== grdE – Glycine reductase complex component B subunits alpha and beta (Selenoprotein PB alpha/beta) in Clostridioides difficile [Q185M5] ==

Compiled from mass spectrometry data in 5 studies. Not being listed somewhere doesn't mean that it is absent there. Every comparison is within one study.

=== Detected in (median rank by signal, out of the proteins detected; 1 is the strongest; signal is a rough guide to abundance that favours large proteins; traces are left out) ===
- cultured cells: #120 of 1600 (3 studies, 100 to 370)
- spores: #150 of 1100 (1 study)
- cultured cells (Clostridioides difficile with Agathobacter rectalis): #320 of 1700 (1 study)

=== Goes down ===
- Clostridioides difficile ATCC 9689 cells grown in RCM medium in a transwell bottom chamber | co-culture with Bifidobacterium longum (separated by transwell membrane, 10 h) vs monoculture | 2.3× (n=4)
- Clostridioides difficile 630 grown anaerobically in mGAM medium | co-culture with Agathobacter rectalis vs mono-culture | 3.1× (n=4)